Title: F-box-like/WD repeat-containing protein TBL1XR1 isoform 1 (TBL1XR1), Sus scrofa

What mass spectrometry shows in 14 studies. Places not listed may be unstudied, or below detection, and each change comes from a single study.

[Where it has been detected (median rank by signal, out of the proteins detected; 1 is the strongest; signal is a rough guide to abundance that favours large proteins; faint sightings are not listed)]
* cecum [rank 680 of 3500 (1 study)]
* ileum [rank 920 of 3300 (1 study)]
* distal colon [rank 1200 of 3200 (1 study)]
* artery [rank 1000 of 2100 (1 study)]
* airway leukocytes [rank 1100 of 2400 (1 study)]
* granulosa cells [rank 1200 of 3100 (1 study)]
* pancreatic ductal organoids [rank 2100 of 8300 (1 study)]
* stomach pylorus [rank 1800 of 3000 (1 study)]
* duodenum [rank 2000 of 3500 (1 study)]
* lung [rank 2700 of 6100 (1 study)]
* proximal colon [rank 2000 of 3500 (1 study)]
* left atrium [rank 2500 of 5200 (1 study)]
* right atrium [rank 2600 of 5200 (1 study)]
* right ventricle [rank 2700 of 5000 (1 study)]
* lung upper lobe [rank 2000 of 2900 (1 study)]
* endometrium [rank 2700 of 5100 (1 study)]
* left ventricle [rank 2700 of 5000 (1 study)]
* lung lower lobe [rank 2200 of 3200 (1 study)]
* anterior pituitary cells [rank 3600 of 6400 (1 study)]
* lung [rank 3200 of 4600 (1 study)]
* liver [rank 3500 of 5600 (1 study)]
* pancreas [rank 3700 of 6000 (1 study)]
* longissimus dorsi muscle [rank 3400 of 5100 (1 study)]

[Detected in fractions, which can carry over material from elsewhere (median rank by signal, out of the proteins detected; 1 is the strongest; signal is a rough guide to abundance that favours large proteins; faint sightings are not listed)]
* artery, decellularized extracellular matrix [rank 210 of 2400 (1 study)]
* breast, decellularized extracellular matrix [rank 280 of 1300 (1 study)]

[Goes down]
* 6 months vs 0 months old, large-body Lijiang pigs, in longissimus dorsi muscle of large-body Lijiang pigs: 2× (n=3)